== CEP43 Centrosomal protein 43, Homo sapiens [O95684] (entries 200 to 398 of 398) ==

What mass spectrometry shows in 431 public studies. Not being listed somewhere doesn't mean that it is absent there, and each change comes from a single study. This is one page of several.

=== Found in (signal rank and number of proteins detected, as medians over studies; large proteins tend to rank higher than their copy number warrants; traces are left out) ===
- H460 cells  no. 4100 of 6500 (1 study)
- A549 cells  no. 4300 of 6900 (9 studies, middle half 3700 to 4500)
- SD-1 cells  no. 3900 of 5700 (1 study)
- JeKo-1 cells  no. 3800 of 5500 (1 study)
- foreskin fibroblasts  no. 4400 of 7200 (1 study)
- TT cells  no. 4700 of 8100 (1 study)
- LS1034 cells  no. 4600 of 7900 (1 study)
- Ewing sarcoma xenograft tumors (Homo sapiens with Mus musculus)  no. 3900 of 5600 (1 study)
- patient-derived tumoroids  no. 4200 of 6600 (1 study)
- SK-MEL-2 cells  no. 4200 of 6600 (1 study)
- dermal fibroblasts  no. 4000 of 5800 (3 studies, 2500 to 4500)
- DKFZ-BT66 cells  no. 4000 of 5700 (1 study)
- OECM-1 cells  no. 4300 of 6700 (1 study)
- iPSC-derived neural cells  no. 4800 of 8300 (1 study)
- BJ-5ta cells  no. 4200 of 6400 (1 study)
- induced neurons  no. 4800 of 8100 (2 studies, 3200 to 6300)
- peripheral blood mononuclear cells  no. 4200 of 6300 (2 studies, 4100 to 4300)
- Huh7 cells (Homo sapiens with SARS coronavirus)  no. 4200 of 6500 (1 study)
- renal proximal tubular epithelial cells (Homo sapiens with BK polyomavirus)  no. 4600 of 7500 (1 study)
- BE(2)-C cells  no. 4600 of 7400 (1 study)
- KG-1 cells  no. 4100 of 6000 (1 study)
- renal proximal tubular epithelial cells  no. 4600 of 7500 (1 study)
- jejunal enterocytes  no. 4200 of 6200 (1 study)
- enteroids  no. 4200 of 6300 (1 study)
- MCF10A cells  no. 4500 of 7200 (5 studies, 3100 to 5000)
- glioma stem cells  no. 4900 of 8500 (2 studies, 4700 to 5200)
- BT-474 cells  no. 4700 of 7700 (2 studies, 3900 to 5600)
- SK-N-BE(2) cells  no. 4400 of 6800 (2 studies, 3600 to 5200)
- NCI-H2030 cells  no. 4800 of 7900 (1 study)
- RCC4 cells  no. 4300 of 6300 (1 study)
- RC-K8 cells  no. 4800 of 7800 (1 study)
- iPSC-derived retinal pigment epithelium  no. 4700 of 7600 (1 study)
- LS174T cells  no. 4200 of 6000 (1 study)
- iPSC-derived dopaminergic neurons  no. 5100 of 8800 (1 study)
- kidney tubular epithelial cells  no. 5200 of 9200 (1 study)
- HT-1080 cells  no. 4900 of 8200 (1 study)
- A549 cells (Homo sapiens with Simian adenovirus Y25 with Severe acute respiratory syndrome coronavirus 2)  no. 4400 of 6400 (1 study)
- cholangiocytes  no. 4800 of 7500 (1 study)
- LPS141 cells  no. 4500 of 6600 (1 study)
- MM.1S cells  no. 4700 of 7000 (3 studies, 4000 to 5100)
- PC-3 cells  no. 4800 of 7500 (3 studies, 3900 to 6000)
- EBC-1 cells  no. 4800 of 7100 (1 study)
- LNCaP cells  no. 5300 of 8800 (1 study)
- Mast97 cells  no. 5300 of 8700 (1 study)
- TEX cells  no. 4700 of 6800 (1 study)
- iPSC-derived cardiac cells  no. 4700 of 6800 (1 study)
- AsPC-1 cells  no. 4700 of 6700 (1 study)
- D283 Med cells  no. 5600 of 9600 (1 study)
- synovial membrane  no. 4800 of 7000 (1 study)
- MAST109 cells  no. 5400 of 8700 (1 study)
- OPM-2 cells  no. 5300 of 8100 (1 study)
- urothelial cells  no. 5100 of 7500 (1 study)
- KCNR cells  no. 5500 of 8700 (1 study)
- LP-1 cells  no. 5300 of 8100 (1 study)
- colon organoids  no. 5100 of 7400 (1 study)
- urothelial cells (Homo sapiens with BK polyomavirus)  no. 5200 of 7500 (1 study)
- SW1463 cells  no. 5600 of 8600 (1 study)
- A549 cells (Homo sapiens with Influenza A virus)  no. 5600 of 8600 (1 study)
- KYSE-270 cells  no. 5600 of 8300 (1 study)
- MEL202 R625G-DEG cells  no. 5500 of 7900 (1 study)
- ovarian tumor  no. 5900 of 8900 (1 study)
- kidney endothelial cells  no. 5700 of 8500 (1 study)
- brain endothelial cells  no. 5800 of 8500 (1 study)
- aortic endothelial cells  no. 5800 of 8600 (1 study)
- colorectal tumor  no. 6300 of 10000 (1 study)
- iPSC-derived macrophages  no. 6300 of 9100 (1 study)

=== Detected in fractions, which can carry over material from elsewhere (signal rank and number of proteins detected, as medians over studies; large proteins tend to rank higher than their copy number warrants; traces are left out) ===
- KE-37 cells, centrosomes  no. 52 of 3000 (1 study)

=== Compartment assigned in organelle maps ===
- nucleus (UniProt gives cytoplasm and cytoskeleton)  CFBE41o- cells
- microtubule cytoskeleton  HEK293 cells
- centrosome  HEK293 cells
- ribosome and protein complexes  A549 cells

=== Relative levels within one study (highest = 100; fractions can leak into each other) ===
- HT-29 cells 100, RKO cells 61, induced pluripotent stem cells 58
- MM6 cells 100, NB4 cells 98, Mono-Mac-6 cells 96, OCI-AML2 cells 72, down to ML-2 cells 11
- KARPAS-45 cells 100, HPB-ALL cells 81, A3 cells 78, MOLT-4 cells 77, down to Kasumi-10 cells 41
- SU.86.86 cells 100, TT cells 84, COR-L24 cells 81, KYSE-270 cells 35
- CAL-33 cells 100, HEK293T cells 97, Jurkat cells 90, SK-N-AS cells 34
- U2OS cells 100, HEK293T cells 67, RPE1 cells 55, HCT116 cells 40
- Huh7 cells 100, SNU-182 cells 81, HLF cells 78, Hep3B cells 76, down to PLC/PRF/5 cells 37
- K562 cells 100, NCI-H1975 cells 82, A431 cells 79, BLM cells 64, down to SK-MEL-147 cells 16
- Huh7 cells 100, SNU-182 cells 81, HLF cells 78, Hep3B cells 76, down to PLC/PRF/5 cells 36
- fractions of neural stem cells: cytosol 100, whole 90, nucleus 40

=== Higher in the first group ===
- FBL knockdown vs scrambled control, 48 h — cultured human cells — 1.4× (n=3)
- FBL knockdown vs scrambled control, 96 h — cultured human cells — 1.3× (n=3)
- 120 days of differentiation vs undifferentiated stem cells — human neocortex-derived neuroepithelial stem cell cultures — 3× (n=2)
- iPSC 201B7 vs parental dermal fibroblasts — human induced pluripotent stem cells 201B7 vs human dermal fibroblasts HDF1388 in culture — 2× (n=3)
- passage 0 vs day 17 of differentiation — human induced pluripotent stem cells differentiated into keratinocytes in culture — 1.9× (n=5)
- TGF-β1 vs untreated — conditioned medium of human LX-2 hepatic stellate cell line — 1.6× (n=4)
- doxycycline-induced expanded PABPN1 (Ala16) vs vehicle — cytosolic fraction of human MB135 myoblasts with inducible PABPN1 Ala16 — 2.8× (n=3)
- doxycycline-induced expanded PABPN1 (Ala16) vs vehicle — soluble nuclear fraction of human MB135 myoblasts with inducible PABPN1 Ala16 — 2.5× (n=3)
- doxycycline-induced EWSR1-FLI1 knockdown vs untreated — human RD-ES Ewing sarcoma cells with doxycycline-inducible EWSR1-FLI1 shRNA — 1.8× (n=3)
- 48 h after enzymatic dissociation vs undissociated monolayer — human induced pluripotent stem cell-derived retinal pigment epithelium monolayers — 1.4× (n=3)
- CPSF6 knockdown vs non-silencing control, both at 32 °C — human U-2 OS osteosarcoma cells — 1.7× (n=4)
- CPSF6 knockdown vs non-silencing control, both at 39 °C — human U-2 OS osteosarcoma cells — 1.5× (n=4)

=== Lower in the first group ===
- 22Rv1 prostate cancer cells vs benign RWPE-1 cells, both in MEM — human 22Rv1 prostate cancer cells vs human RWPE-1 benign prostate epithelial cells — quantified only in RWPE-1 MEM (n=3)
- embryoid body differentiation vs undifferentiated stem cells — embryoid bodies differentiated from human HS980 embryonic stem cells vs human HS980 embryonic stem cells — 1.4× (n=3)
- invasive carcinoma vs FOXJ1-negative epithelium — laser-microdissected epithelial cells from human fallopian tube lesions and high-grade serous carcinoma — 1.8× (n=6)
- 5 µM FRB44 vs untreated — patient-derived GNS166 glioma stem cells cultured as adherent neural stem cell cultures — 1.6× (n=4)
- gefitinib-resistant HCC827/GR vs parental HCC827 — human HCC827 lung adenocarcinoma cells — 1.6× (n=3)
- indisulam (24 h) vs DMSO — human HCT116 cells — 2.1× (n=6)
- Inflachromene (5 days) vs untreated — proliferative early-passage human IMR90 lung fibroblasts — 1.6× (n=3)
- serum starvation (0.01% FBS, 1 day) vs complete medium — proliferative early-passage human IMR90 lung fibroblasts — 1.7× (n=3)
- day 1 vs day 0 of neuronal differentiation — H9 human embryonic stem cells differentiating into induced neurons by NGN2 induction — 1.7× (n=2)
- day 2 vs day 0 of neuronal differentiation — H9 human embryonic stem cells differentiating into induced neurons by NGN2 induction — 2.3× (n=2)
- day 4 vs day 0 of neuronal differentiation — H9 human embryonic stem cells differentiating into induced neurons by NGN2 induction — 2.3× (n=2)
- day 6 vs day 0 of neuronal differentiation — H9 human embryonic stem cells differentiating into induced neurons by NGN2 induction — 2.5× (n=2); this study has 3 more such comparisons
- day 40 neurons vs undifferentiated iPSCs — human iPSC-derived NGN2-induced glial-free excitatory neurons (igNeurons) differentiated from iPSCs — quantified only in iPSC day 0 (n=3)
- day 7 of neuronal induction vs undifferentiated iPSCs — human iPSC-derived cells carrying doxycycline-inducible NGN2, cultured feeder-free — 4.9× (n=3)
- day 14 of neuronal induction vs undifferentiated iPSCs — human iPSC-derived cells carrying doxycycline-inducible NGN2, cultured feeder-free — 3.2× (n=3)
- day 17 of differentiation vs day 0 — human induced pluripotent stem cells differentiated into keratinocytes in culture — 3.5× (n=5)
- day 3 of neuronal differentiation vs undifferentiated iPSCs — human KOLF2.1J iPSCs differentiated into neurons in culture — 2.8× (n=5)
- day 7 of neuronal differentiation vs undifferentiated iPSCs — human KOLF2.1J iPSCs differentiated into neurons in culture — 3.9× (n=5)
- day 10 of neuronal differentiation vs undifferentiated iPSCs — human KOLF2.1J iPSCs differentiated into neurons in culture — 3.1× (n=5)
- day 14 of neuronal differentiation vs undifferentiated iPSCs — human KOLF2.1J iPSCs differentiated into neurons in culture — 3.7× (n=5); this study has 2 more such comparisons
- day 4 of differentiation vs day 0 iPSCs — human Ff-I01 iPSCs differentiated into hepatocyte-like cells in 2D culture — 2.3× (n=2)
- day 7 of differentiation vs day 0 iPSCs — human Ff-I01 iPSCs differentiated into hepatocyte-like cells in 2D culture — 3.5× (n=3)
- day 9 of differentiation vs day 0 iPSCs — human Ff-I01 iPSCs differentiated into hepatocyte-like cells in 2D culture — 2.8× (n=3)
- day 11 of differentiation vs day 0 iPSCs — human Ff-I01 iPSCs differentiated into hepatocyte-like cells in 2D culture — 2.3× (n=3); this study has 3 more such comparisons
- MYLIP knockdown vs non-targeting control — lysosomes isolated by Lyso-IP from human K562 CRISPRi cells (total lysosomal extract) — 1.3× (n=3)
- imatinib-resistant ImR vs parental K562, both drug-free — human K562 chronic myeloid leukemia cells and their imatinib-resistant derivative ImR — 1.3× (n=4)
- 3T3-L1A-derived extracellular vesicles (2 µg/ml, 48 h) vs untreated — human MCF-7 breast cancer cells — 1.7× (n=9)
- tamoxifen-resistant (TAMR) cells with 4-hydroxytamoxifen vs parental cells in normal medium — human MCF7 breast cancer cells — 1.5× (n=3)
- long-term estrogen deprivation vs parental regular medium — human MCF7 breast cancer cells — 1.8× (n=3)
- palbociclib (7 days) vs DMSO, in serum-containing medium — human MDA-MB-231 breast cancer cells — 1.6× (n=2)
- palbociclib (7 days) vs DMSO, serum-free medium for the last 24 h — human MDA-MB-231 breast cancer cells — 1.5× (n=3)
- dexamethasone plus spironolactone 10 µM vs solvent control — human MM1.S multiple myeloma cells — 1.6× (n=4)
- 100 nM crenolanib vs DMSO control — human MOLM-14 acute myeloid leukemia cells — 1.4× (n=3)
- DNMT3L knockout vs wild type — chromatin-enriched fraction of human H9 naive pluripotent stem cells — 2.2× (n=3)
- 500 nM brequinar (7 days) vs DMSO — human PaTu-8902 pancreatic cancer cells — 1.7× (n=3)
- 5 uM brequinar (7 days) vs DMSO — human PaTu-8902 pancreatic cancer cells — 1.5× (n=3)
- PC3 prostate cancer cells vs benign RWPE-1 cells, both in MEM — human PC3 prostate cancer cells vs human RWPE-1 benign prostate epithelial cells — 2.4× (n=3)
- compound T (48 h) vs DMSO — human PC3 cells — 1.5× (n=3)
- day 3 vs day 0 of neuronal induction, 2D culture — human ReNcell neural stem cells differentiated into neurons — 1.3× (n=2)
- day 8 vs day 0 of neuronal induction, 2D culture — human ReNcell neural stem cells differentiated into neurons — 1.6× (n=2)
- day 18 vs day 0 of neuronal induction, 2D culture — human ReNcell neural stem cells differentiated into neurons — 1.4× (n=2)
- day 18 vs day 0 of neuronal induction, 3D culture — human ReNcell neural stem cells differentiated into neurons — 1.8× (n=2)
- SW620 vs SW480 cells — human SW620 colorectal adenocarcinoma cells vs human SW480 colorectal adenocarcinoma cells — 1.7× (n=3)
- day 60 vs day 40 — intact dorsal forebrain-enriched telencephalic organoids grown from human H9 embryonic stem cells — 1.3× (n=3)
- PMA-differentiated M0 macrophages vs undifferentiated THP-1 monocytes — PMA-differentiated human THP-1 macrophages vs human THP-1 cells — 1.7× (n=3)
- TBXT-inhibiting DARPin D4 vs control DARPin E3_5, both with non-targeting sgRNA — human UM-Chor1 chordoma cells expressing Cas9 — 1.8× (n=3)

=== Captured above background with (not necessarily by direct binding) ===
- StcE E447D pull-down vs unenriched lysate — StcE E447D mucin pull-downs from human Capan-2 pancreatic cancer cell lysate vs human Capan-2 pancreatic cancer cell lysate — 20× (n=3)
- PLPBP co-immunoprecipitation vs control IgG — co-immunoprecipitations from human HEK293 cells — quantified only in PLPBP IP (n=4)
- HA-miniTurboID-DPP9 S730A pull-down vs cells without bait, both with thapsigargin — streptavidin pull-downs of biotinylated proteins from human HEK293 DPP9 knockout Flp-In T-REx cells — 11× (n=2)
- GFP-TRIB3 pull-down vs GFP alone — anti-GFP pull-downs from human HEK293T cells transiently expressing GFP-fusion proteins — quantified only in TRIB3 WT (n=3)
- GFP-TRIB3 N-terminal deletion pull-down vs GFP alone — anti-GFP pull-downs from human HEK293T cells transiently expressing GFP-fusion proteins — quantified only in TRIB3 dN (n=3)
- PSMA4-BirA* pull-down vs BirA* alone — streptavidin pull-downs from human HEK293T (Flp-In T-REx 293) cells with tetracycline-induced expression of the biotin ligase BirA*, grown with biotin — 4.3× (n=4)
- PSMC2-BirA* pull-down vs BirA* alone — streptavidin pull-downs from human HEK293T (Flp-In T-REx 293) cells with tetracycline-induced expression of the biotin ligase BirA*, grown with biotin — 4.1× (n=4)
- APEX2-HspB2 with equimolar HspB3 vs APEX2-NLS control — streptavidin pull-downs of biotinylated proteins from human HEK293T cells — 6.6× (n=2)

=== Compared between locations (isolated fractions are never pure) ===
- FOXJ1-positive vs FOXJ1-negative epithelium — laser-microdissected epithelial cells from human fallopian tube lesions and high-grade serous carcinoma — 1.6× higher (n=25)
- foreskin fibroblasts vs HS980 embryonic stem cells — Homo sapiens — 1.4× lower (n=3)
- nuclear vs cytoplasmic fraction, mock-infected — Homo sapiens foreskin fibroblasts — 6.6× higher (n=3)
- HCT116 vs HCT15 cells, both with BSA vehicle — Homo sapiens — 2.5× lower (n=6)
- HT-29 cells vs iPSCs — Homo sapiens — 1.6× higher (n=3)
- nucleus vs whole cell input — human neural stem cells — 2.2× lower (n=4)
- nucleus vs cytosol — human neural stem cells — 2.4× lower (n=4)
- hSYN1::dTomato+ neurons vs SOX2::EGFP+ progenitors at day 90 — Homo sapiens — 1.3× lower (n=3)

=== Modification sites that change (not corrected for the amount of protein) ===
- S152 phosphorylation (O95684): CT45 siRNA vs control siRNA, carboplatin — human 59M ovarian cancer cells — 2.8× higher (n=4)
- S152 phosphorylation (O95684): orthochromatic stage vs polychromatophilic stage — FACS-sorted erythroid cells from in vitro differentiation of human CD34+ hematopoietic stem and progenitor cells — 2.5× lower (n=4)
- S156 phosphorylation (O95684): CT45 siRNA vs control siRNA, carboplatin — human 59M ovarian cancer cells — 1.5× higher (n=4)
- S156 phosphorylation (O95684): MRTX1257 (24 h) vs DMSO — human NCI-H358 lung cancer cells — 1.5× higher (n=4)
- S156 phosphorylation (O95684): MRTX1257 (24 h) vs DMSO — human MIA PaCa-2 pancreatic cancer cells — 1.6× higher (n=4)
- S156 phosphorylation (O95684): cisplatin for 24 h vs untreated, V5 control cells — human OVCAR5 ovarian cancer cells — 2× higher (n=4)
- S156 phosphorylation (O95684): cisplatin for 24 h vs untreated, V5-CT45 cells — human OVCAR5 ovarian cancer cells — 2.8× higher (n=4)
- S156 phosphorylation (O95684): 2 µM rosiglitazone vs solvent control — differentiated human SGBS adipocytes at day 12 — 2× lower (n=4)
- S156 phosphorylation (O95684): differentiated adipocytes (solvent) vs preadipocytes — differentiated human SGBS adipocytes at day 12 vs human SGBS preadipocytes — 1.5× lower (n=4)
- S156 phosphorylation (O95684): SCF (8 min) vs untreated — human skin-derived mast cells cultured from skin — 2.6× higher (n=3)
- S156 phosphorylation (O95684): SCF (8 min) vs untreated — human skin-derived mast cells cultured from foreskin tissue — 2.6× higher (n=3)
- S156 phosphorylation (O95684): MRTX1257 (24 h) vs DMSO — human SW837 colorectal cancer cells — 1.4× higher (n=4)
- S160 phosphorylation (O95684): SARS-CoV-2 infection (24 h) vs mock — human A549-ACE2 cells — 1.7× lower (n=3)
- S160 phosphorylation (O95684): MRTX1257 (24 h) vs DMSO — human NCI-H358 lung cancer cells — 1.3× lower (n=4)
- S160 phosphorylation (O95684): cisplatin for 24 h vs untreated, V5 control cells — human OVCAR5 ovarian cancer cells — 1.9× higher (n=4)
- S160 phosphorylation (O95684): cisplatin for 24 h vs untreated, V5-CT45 cells — human OVCAR5 ovarian cancer cells — 2.5× higher (n=4)
- S160 phosphorylation (O95684): 2 µM rosiglitazone vs solvent control — differentiated human SGBS adipocytes at day 12 — 2.1× lower (n=4)
- S160 phosphorylation (O95684): differentiated adipocytes (solvent) vs preadipocytes — differentiated human SGBS adipocytes at day 12 vs human SGBS preadipocytes — 1.7× lower (n=4)
- S160 phosphorylation (O95684): SCF (8 min) vs untreated — human skin-derived mast cells cultured from skin — quantified only in SCF 8 min (n=3)
- S160 phosphorylation (O95684): SCF (30 min) vs untreated — human skin-derived mast cells cultured from skin — quantified only in SCF 30 min (n=3)
- S160 phosphorylation (O95684): SCF (8 min) vs untreated — human skin-derived mast cells cultured from foreskin tissue — quantified only in SCF 8 min (n=3)
- S160 phosphorylation (O95684): SCF (30 min) vs untreated — human skin-derived mast cells cultured from foreskin tissue — quantified only in SCF 30 min (n=3)
- S166 phosphorylation (O95684): orthochromatic stage vs polychromatophilic stage — FACS-sorted erythroid cells from in vitro differentiation of human CD34+ hematopoietic stem and progenitor cells — 6.1× lower (n=4)
- S202 phosphorylation (O95684): vvDD-IL2 vaccinia virus infection vs mock — human PANC-1 pancreatic carcinoma cells — 1.4× lower (n=4)
- S202 phosphorylation (O95684): okadaic acid vs untreated — human retinal pigment epithelial cells — 1.7× higher (n=3)
- S205 phosphorylation (O95684): okadaic acid vs untreated — human retinal pigment epithelial cells — 2.8× higher (n=3)
- S279 and/or S282 phosphorylation (O95684): okadaic acid vs untreated — human retinal pigment epithelial cells — 6.3× higher (n=3)
- S282 phosphorylation (O95684): 10% serum (10 min) vs untreated — human DLD-1 cells — 6.4× lower (n=4)
- T143 and/or T144 phosphorylation (O95684): 2 µM rosiglitazone vs solvent control — differentiated human SGBS adipocytes at day 12 — 2.5× lower (n=4)
- T169 phosphorylation (O95684): copanlisib (24 h) vs vehicle control (24 h) — human pancreatic ductal adenocarcinoma cells — 2.2× lower (n=3)
- T169 phosphorylation (O95684): copanlisib plus subasumstat (24 h) vs vehicle control (24 h) — human pancreatic ductal adenocarcinoma cells — 2.4× lower (n=3)
- T169 phosphorylation (O95684): USP7 inhibitor (2 h) vs untreated — human retinal pigment epithelial cells — 1.4× higher (n=3)
- T169 phosphorylation (O95684): USP7 inhibitor (4 h) vs untreated — human retinal pigment epithelial cells — 1.8× higher (n=2)
- T169 phosphorylation (O95684): okadaic acid vs untreated — human retinal pigment epithelial cells — 1.7× higher (n=3)
- T170 phosphorylation (O95684): CT45 siRNA vs control siRNA, carboplatin — human 59M ovarian cancer cells — 5.1× higher (n=4)
- T170 phosphorylation (O95684): MRTX1257 (24 h) vs DMSO — human MIA PaCa-2 pancreatic cancer cells — 2.2× lower (n=4)
- T170 phosphorylation (O95684): copanlisib plus subasumstat (24 h) vs vehicle control (24 h) — human pancreatic ductal adenocarcinoma cells — 2.4× lower (n=3)
- T170 phosphorylation (O95684): 4 days vs 0 min of differentiation — human pluripotent stem cells differentiating into cerebral organoids — 1.5× lower (n=4)
- T170 phosphorylation (O95684): 8 days vs 0 min of differentiation — human pluripotent stem cells differentiating into cerebral organoids — 1.6× lower (n=4)
- T170 phosphorylation (O95684): LB-100 (4 µM, 12 h) vs untreated — human SW-480 colorectal adenocarcinoma cells — 1.7× higher (n=4)
- T170 phosphorylation (O95684): MRTX1257 (24 h) vs DMSO — human SW837 colorectal cancer cells — 1.6× lower (n=4)
- T234 phosphorylation (O95684): 10% serum (10 min) vs untreated — human cardiac myocytes (HCM) in culture — 3.7× lower (n=4)
- T55 phosphorylation (O95684): 10% serum (10 min) vs untreated — human cardiac myocytes (HCM) in culture — 5.4× higher (n=4)
- Y337 phosphorylation (O95684): 30 min anti-IgM stimulation vs unstimulated, both with DMSO solvent — human BL-2 Burkitt lymphoma cells — 1.4× higher (n=2)